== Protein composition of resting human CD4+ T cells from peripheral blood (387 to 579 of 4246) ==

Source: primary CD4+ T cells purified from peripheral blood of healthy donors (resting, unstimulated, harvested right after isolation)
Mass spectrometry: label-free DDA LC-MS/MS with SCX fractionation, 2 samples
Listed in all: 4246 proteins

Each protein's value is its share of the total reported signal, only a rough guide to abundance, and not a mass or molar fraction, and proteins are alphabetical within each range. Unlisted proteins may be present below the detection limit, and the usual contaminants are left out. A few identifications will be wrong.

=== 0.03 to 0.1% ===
ABHEB_HUMANProteinABHD14B (Protein ABHD14B); AK1A1_HUMANAldo-ketoreductasefamily1memb (Aldo-keto reductase family 1 member A1); Calpastatin; CNDP2_HUMANCytosolicnon-specificdipeptid (Cytosolic non-specific dipeptidase); Coronin-7; CYBP_HUMANCalcyclin-bindingprotein (Calcyclin-binding protein); DDB1_HUMANDNAdamage-bindingprotein1 (DNA damage-binding protein 1); DEK_HUMANProteinDEK (Protein DEK); DOCK8_HUMANDedicatorofcytokinesisprotein (Dedicator of cytokinesis protein 8); FA49B_HUMANProteinFAM49B (Protein FAM49B); FYB1_HUMANFYN-bindingprotein1 (FYN-binding protein 1); LCK_HUMANTyrosine-proteinkinaseLck (Tyrosine-protein kinase Lck); PRDX3_HUMANThioredoxin-dependentperoxide (Thioredoxin-dependent peroxide reductase, mitochondrial); QCR1_HUMANCytochromeb-c1complexsubunit1 (Cytochrome b-c1 complex subunit 1, mitochondrial); SAHH_HUMANAdenosylhomocysteinase (Adenosylhomocysteinase).
T3JAM_HUMANTRAF3-interactingJNK-activati (TRAF3-interacting JNK-activating modulator); TBA4A_HUMANTubulinalpha-4Achain (Tubulin alpha-4A chain); TPR_HUMANNucleoproteinTPR (Nucleoprotein TPR); U5S1_HUMAN116kDaU5smallnuclearribonucleo (116 kDa U5 small nuclear ribonucleoprotein component); VDAC2_HUMANVoltage-dependentanion-select (Voltage-dependent anion-selective channel protein 2).

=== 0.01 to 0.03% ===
1433G_HUMAN14-3-3proteingamma (14-3-3 protein gamma); 1433T_HUMAN14-3-3proteintheta (14-3-3 protein theta); 3BP1_HUMANSH3domain-bindingprotein1 (SH3 domain-binding protein 1); 6PGD_HUMAN6-phosphogluconatedehydrogenas (6-phosphogluconate dehydrogenase, decarboxylating); 6PGL_HUMAN6-phosphogluconolactonase (6-phosphogluconolactonase); A0A096LPI6 (Uncharacterized protein); ABRAL_HUMANCostarsfamilyproteinABRACL (Costars family protein ABRACL); ACADV_HUMANVerylong-chainspecificacyl-Co (Very long-chain specific acyl-CoA dehydrogenase, mitochondrial); ACBP_HUMANAcyl-CoA-bindingprotein (Acyl-CoA-binding protein); ACINU_HUMANApoptoticchromatincondensatio (Apoptotic chromatin condensation inducer in the nucleus); ADDA_HUMANAlpha-adducin (Alpha-adducin); AIP_HUMANAHreceptor-interactingprotein (AH receptor-interacting protein); AN32B_HUMANAcidicleucine-richnuclearphos (Acidic leucine-rich nuclear phosphoprotein 32 family member B); AN32E_HUMANAcidicleucine-richnuclearphos (Acidic leucine-rich nuclear phosphoprotein 32 family member E); API5_HUMANApoptosisinhibitor5 (Apoptosis inhibitor 5); APMAP_HUMANAdipocyteplasmamembrane-assoc (Adipocyte plasma membrane-associated protein); AT1A1_HUMANSodium/potassium-transporting (Sodium/potassium-transporting ATPase subunit alpha-1); AT2A3_HUMANSarcoplasmic/endoplasmicretic (Sarcoplasmic/endoplasmic reticulum calcium ATPase 3); AT5F1_HUMANATPsynthaseF(0)complexsubunit (ATP synthase F(0) complex subunit B1, mitochondrial); ATP5H_HUMANATPsynthasesubunitd (ATP synthase subunit d, mitochondrial); ATPG_HUMANATPsynthasesubunitgamma (ATP synthase subunit gamma, mitochondrial); B2MG_HUMANBeta-2-microglobulin (Beta-2-microglobulin); BAF_HUMANBarrier-to-autointegrationfacto (Barrier-to-autointegration factor); BAP31_HUMANB-cellreceptor-associatedprot (B-cell receptor-associated protein 31).
CAZA2_HUMANF-actin-cappingproteinsubunit (F-actin-capping protein subunit alpha-2); CBR1_HUMANCarbonylreductase[NADPH]1 (Carbonyl reductase); CD3E_HUMANT-cellsurfaceglycoproteinCD3ep (T-cell surface glycoprotein CD3 epsilon chain); CD5_HUMANT-cellsurfaceglycoproteinCD5 (T-cell surface glycoprotein CD5); CDV3_HUMANProteinCDV3homolog (Protein CDV3 homolog); COPB2_HUMANCoatomersubunitbeta (Coatomer subunit beta); COPB_HUMANCoatomersubunitbeta (Coatomer subunit beta); COPD_HUMANCoatomersubunitdelta (Coatomer subunit delta); COPG1_HUMANCoatomersubunitgamma-1 (Coatomer subunit gamma-1); CPNS1_HUMANCalpainsmallsubunit1 (Calpain small subunit 1); CYFP2_HUMANCytoplasmicFMR1-interactingpr (Cytoplasmic FMR1-interacting protein 2); DDX3X_HUMANATP-dependentRNAhelicaseDDX3X (ATP-dependent RNA helicase DDX3X); DDX54_HUMANATP-dependentRNAhelicaseDDX54 (ATP-dependent RNA helicase DDX54); DDX5_HUMANProbableATP-dependentRNAhelica (Probable ATP-dependent RNA helicase DDX5); DEFI6_HUMANDifferentiallyexpressedinFDCP (Differentially expressed in FDCP 6 homolog); DLDH_HUMANDihydrolipoyldehydrogenase (Dihydrolipoyl dehydrogenase, mitochondrial); DNPEP_HUMANAspartylaminopeptidase (Aspartyl aminopeptidase); DPYL2_HUMANDihydropyrimidinase-relatedpr (Dihydropyrimidinase-related protein 2); DSRAD_HUMANDouble-strandedRNA-specificad (Double-stranded RNA-specific adenosine deaminase); ECH1_HUMANDelta(3 (Delta(3,5)-Delta(2,4)-dienoyl-CoA isomerase, mitochondrial); ECP_HUMANEosinophilcationicprotein (Eosinophil cationic protein); EF1B_HUMANElongationfactor1-beta (Elongation factor 1-beta); EIF3B_HUMANEukaryotictranslationinitiati (Eukaryotic translation initiation factor 3 subunit B); EIF3C_HUMANEukaryotictranslationinitiati (Eukaryotic translation initiation factor 3 subunit C).
ELAV1_HUMANELAV-likeprotein1 (ELAV-like protein 1); ELMO1_HUMANEngulfmentandcellmotilityprot (Engulfment and cell motility protein 1); ERAP1_HUMANEndoplasmicreticulumaminopept (Endoplasmic reticulum aminopeptidase 1); ESTD_HUMANS-formylglutathionehydrolase (S-formylglutathione hydrolase); ETFA_HUMANElectrontransferflavoproteinsu (Electron transfer flavoprotein subunit alpha, mitochondrial); ETFB_HUMANElectrontransferflavoproteinsu (Electron transfer flavoprotein subunit beta); F10A1_HUMANHsc70-interactingprotein (Hsc70-interacting protein); Filamin-B; G6PD_HUMANGlucose-6-phosphate1-dehydroge (Glucose-6-phosphate 1-dehydrogenase); GDIA_HUMANRabGDPdissociationinhibitoralp (Rab GDP dissociation inhibitor alpha); GRB2_HUMANGrowthfactorreceptor-boundprot (Growth factor receptor-bound protein 2); GSTO1_HUMANGlutathioneS-transferaseomega (Glutathione S-transferase omega-1); H7C0C1 (ATP synthase subunit O, mitochondrial); HCD2_HUMAN3-hydroxyacyl-CoAdehydrogenase (3-hydroxyacyl-CoA dehydrogenase type-2); HMGN4_HUMANHighmobilitygroupnucleosome-b (High mobility group nucleosome-binding domain-containing protein 4); IF2A_HUMANEukaryotictranslationinitiatio (Eukaryotic translation initiation factor 2 subunit 1); IF2G_HUMANEukaryotictranslationinitiatio (Eukaryotic translation initiation factor 2 subunit 3); IPYR_HUMANInorganicpyrophosphatase (Inorganic pyrophosphatase); IQGA2_HUMANRasGTPase-activating-likeprot (Ras GTPase-activating-like protein IQGAP2); KHDR1_HUMANKHdomain-containing (KH domain-containing, RNA-binding, signal transduction-associated protein 1); KPRB_HUMANPhosphoribosylpyrophosphatesyn (Phosphoribosyl pyrophosphate synthase-associated protein 2); KS6A3_HUMANRibosomalproteinS6kinasealpha (Ribosomal protein S6 kinase alpha-3); LC7L2_HUMANPutativeRNA-bindingproteinLuc (Putative RNA-binding protein Luc7-like 2); LGUL_HUMANLactoylglutathionelyase (Lactoylglutathione lyase).
MARE1_HUMANMicrotubule-associatedprotein (Microtubule-associated protein RP/EB family member 1); MK01_HUMANMitogen-activatedproteinkinase (Mitogen-activated protein kinase 1); Myotrophin; NDUS1_HUMANNADH-ubiquinoneoxidoreductase (NADH-ubiquinone oxidoreductase 75 kDa subunit, mitochondrial); NFKB1_HUMANNuclearfactorNF-kappa-Bp105su (Nuclear factor NF-kappa-B p105 subunit); NHRF1_HUMANNa(+)/H(+)exchangeregulatoryc (Na(+)/H(+) exchange regulatory cofactor NHE-RF1); NNTM_HUMANNAD(P)transhydrogenase (NAD(P) transhydrogenase, mitochondrial); NTF2_HUMANNucleartransportfactor2 (Nuclear transport factor 2); ODO2_HUMANDihydrolipoyllysine-residuesuc (Dihydrolipoyllysine-residue succinyltransferase component of 2-oxoglutarate dehydrogenase complex, mitochondrial); ODPB_HUMANPyruvatedehydrogenaseE1compone (Pyruvate dehydrogenase E1 component subunit beta, mitochondrial); OTUB1_HUMANUbiquitinthioesteraseOTUB1 (Ubiquitin thioesterase OTUB1); PAK2_HUMANSerine/threonine-proteinkinase (Serine/threonine-protein kinase PAK 2); PCBP2_HUMANPoly(rC)-bindingprotein2 (Poly(rC)-binding protein 2); PDIA4_HUMANProteindisulfide-isomeraseA4 (Protein disulfide-isomerase A4); PERM_HUMANMyeloperoxidase (Myeloperoxidase); PFKAP_HUMANATP-dependent6-phosphofructok (ATP-dependent 6-phosphofructokinase, platelet type); PO210_HUMANNuclearporemembraneglycoprote (Nuclear pore membrane glycoprotein 210); PRAF3_HUMANPRA1familyprotein3 (PRA1 family protein 3); PRPS1_HUMANRibose-phosphatepyrophosphoki (Ribose-phosphate pyrophosphokinase 1); PRS7_HUMAN26Sproteasomeregulatorysubunit (26S proteasome regulatory subunit 7); PRS8_HUMAN26Sproteasomeregulatorysubunit (26S proteasome regulatory subunit 8); PSA3_HUMANProteasomesubunitalphatype-3 (Proteasome subunit alpha type-3); PSA4_HUMANProteasomesubunitalphatype-4 (Proteasome subunit alpha type-4); PSA5_HUMANProteasomesubunitalphatype-5 (Proteasome subunit alpha type-5).
PSA_HUMANPuromycin-sensitiveaminopeptida (Puromycin-sensitive aminopeptidase); PSB1_HUMANProteasomesubunitbetatype-1 (Proteasome subunit beta type-1); PSMD1_HUMAN26Sproteasomenon-ATPaseregula (26S proteasome non-ATPase regulatory subunit 1); PSMD2_HUMAN26Sproteasomenon-ATPaseregula (26S proteasome non-ATPase regulatory subunit 2); PSMD3_HUMAN26Sproteasomenon-ATPaseregula (26S proteasome non-ATPase regulatory subunit 3); PUR6_HUMANMultifunctionalproteinADE2 (Multifunctional protein ADE2); PYGB_HUMANGlycogenphosphorylase (Glycogen phosphorylase, brain form); QCR2_HUMANCytochromeb-c1complexsubunit2 (Cytochrome b-c1 complex subunit 2, mitochondrial); QOR_HUMANQuinoneoxidoreductase (Quinone oxidoreductase); RAB7A_HUMANRas-relatedproteinRab-7a (Ras-related protein Rab-7a); RASL3_HUMANRASproteinactivatorlike-3 (RAS protein activator like-3); RB11B_HUMANRas-relatedproteinRab-11B (Ras-related protein Rab-11B); RBBP4_HUMANHistone-bindingproteinRBBP4 (Histone-binding protein RBBP4); RBM14_HUMANRNA-bindingprotein14 (RNA-binding protein 14); RBM8A_HUMANRNA-bindingprotein8A (RNA-binding protein 8A); RCC2_HUMANProteinRCC2 (Protein RCC2); RD23B_HUMANUVexcisionrepairproteinRAD23h (UV excision repair protein RAD23 homolog B); RFA2_HUMANReplicationproteinA32kDasubuni (Replication protein A 32 kDa subunit); RHG25_HUMANRhoGTPase-activatingprotein25 (Rho GTPase-activating protein 25); RL18A_HUMAN60SribosomalproteinL18a (60S ribosomal protein L18a); RL19_HUMAN60SribosomalproteinL19 (60S ribosomal protein L19); RL1D1_HUMANRibosomalL1domain-containingp (Ribosomal L1 domain-containing protein 1); RL21_HUMAN60SribosomalproteinL21 (60S ribosomal protein L21); RL27A_HUMAN60SribosomalproteinL27a (60S ribosomal protein L27a).
RL28_HUMAN60SribosomalproteinL28 (60S ribosomal protein L28); RL31_HUMAN60SribosomalproteinL31 (60S ribosomal protein L31); RL32_HUMAN60SribosomalproteinL32 (60S ribosomal protein L32); RL35_HUMAN60SribosomalproteinL35 (60S ribosomal protein L35); RL37A_HUMAN60SribosomalproteinL37a (60S ribosomal protein L37a); RL9_HUMAN60SribosomalproteinL9 (60S ribosomal protein L9); RPN2_HUMANDolichyl-diphosphooligosacchar (Dolichyl-diphosphooligosaccharide--protein glycosyltransferase subunit 2); RSMN_HUMANSmallnuclearribonucleoprotein- (Small nuclear ribonucleoprotein-associated protein N); RU17_HUMANU1smallnuclearribonucleoprotei (U1 small nuclear ribonucleoprotein 70 kDa); RUVB1_HUMANRuvB-like1 (RuvB-like 1); S10AA_HUMANProteinS100-A10 (Protein S100-A10); S10AB_HUMANProteinS100-A11 (Protein S100-A11); SAE2_HUMANSUMO-activatingenzymesubunit2 (SUMO-activating enzyme subunit 2); SART3_HUMANSquamouscellcarcinomaantigenr (Squamous cell carcinoma antigen recognized by T-cells 3); SF3A1_HUMANSplicingfactor3Asubunit1 (Splicing factor 3A subunit 1); SFXN1_HUMANSideroflexin-1 (Sideroflexin-1); SH3L1_HUMANSH3domain-bindingglutamicacid (SH3 domain-binding glutamic acid-rich-like protein); SHIP1_HUMANPhosphatidylinositol3 (Phosphatidylinositol 3,4,5-trisphosphate 5-phosphatase 1); SMD3_HUMANSmallnuclearribonucleoproteinS (Small nuclear ribonucleoprotein Sm D3); SMHD1_HUMANStructuralmaintenanceofchromo (Structural maintenance of chromosomes flexible hinge domain-containing protein 1); SND1_HUMANStaphylococcalnucleasedomain-c (Staphylococcal nuclease domain-containing protein 1); SODM_HUMANSuperoxidedismutase[Mn] (Superoxide dismutase); SP16H_HUMANFACTcomplexsubunitSPT16 (FACT complex subunit SPT16); SRP09_HUMANSignalrecognitionparticle9kDa (Signal recognition particle 9 kDa protein).
SRRT_HUMANSerrateRNAeffectormoleculehomo (Serrate RNA effector molecule homolog); SRSF2_HUMANSerine/arginine-richsplicingf (Serine/arginine-rich splicing factor 2); SSRP1_HUMANFACTcomplexsubunitSSRP1 (FACT complex subunit SSRP1); STA5A_HUMANSignaltransducerandactivatoro (Signal transducer and activator of transcription 5A); STK10_HUMANSerine/threonine-proteinkinas (Serine/threonine-protein kinase 10); SUCB2_HUMANSuccinate--CoAligase[GDP-form (Succinate--CoA ligase); SYDC_HUMANAspartate--tRNAligase (Aspartate--tRNA ligase, cytoplasmic); SYIM_HUMANIsoleucine--tRNAligase (Isoleucine--tRNA ligase, mitochondrial); SYK_HUMANLysine--tRNAligase (Lysine--tRNA ligase); SYWC_HUMANTryptophan--tRNAligase (Tryptophan--tRNA ligase, cytoplasmic); Tapasin; TBB8_HUMANTubulinbeta-8chain (Tubulin beta-8 chain); THOC4_HUMANTHOcomplexsubunit4 (THO complex subunit 4); THUM1_HUMANTHUMPdomain-containingprotein (THUMP domain-containing protein 1); TMM43_HUMANTransmembraneprotein43 (Transmembrane protein 43); TMOD3_HUMANTropomodulin-3 (Tropomodulin-3); TR150_HUMANThyroidhormonereceptor-associ (Thyroid hormone receptor-associated protein 3); TRA2B_HUMANTransformer-2proteinhomologbe (Transformer-2 protein homolog beta); Translin; U2AF2_HUMANSplicingfactorU2AF65kDasubuni (Splicing factor U2AF 65 kDa subunit); UB2L3_HUMANUbiquitin-conjugatingenzymeE2 (Ubiquitin-conjugating enzyme E2 L3); UBA6_HUMANUbiquitin-likemodifier-activat (Ubiquitin-like modifier-activating enzyme 6); UBC9_HUMANSUMO-conjugatingenzymeUBC9 (SUMO-conjugating enzyme UBC9); UBF1_HUMANNucleolartranscriptionfactor1 (Nucleolar transcription factor 1).
UBP14_HUMANUbiquitincarboxyl-terminalhyd (Ubiquitin carboxyl-terminal hydrolase 14); UBP5_HUMANUbiquitincarboxyl-terminalhydr (Ubiquitin carboxyl-terminal hydrolase 5); UBP7_HUMANUbiquitincarboxyl-terminalhydr (Ubiquitin carboxyl-terminal hydrolase 7); VASP_HUMANVasodilator-stimulatedphosphop (Vasodilator-stimulated phosphoprotein); VDAC3_HUMANVoltage-dependentanion-select (Voltage-dependent anion-selective channel protein 3).